Title: Conserved oligomeric Golgi complex subunit 5 (Os05g0378900), Oryza sativa [Q65XH1]

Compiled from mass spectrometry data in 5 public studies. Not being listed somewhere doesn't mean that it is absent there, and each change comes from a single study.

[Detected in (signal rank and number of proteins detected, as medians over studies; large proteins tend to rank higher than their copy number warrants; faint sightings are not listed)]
- seed [no. 2800 of 6000 (1 study)]
- leaf [no. 3200 of 7500 (3 studies, 3000 to 3700)]
- shoot (Oryza sativa with Rhizoctonia solani) [no. 2700 of 4300 (1 study)]
- shoot [no. 2800 of 4300 (1 study)]
- seedling [no. 2900 of 4200 (1 study)]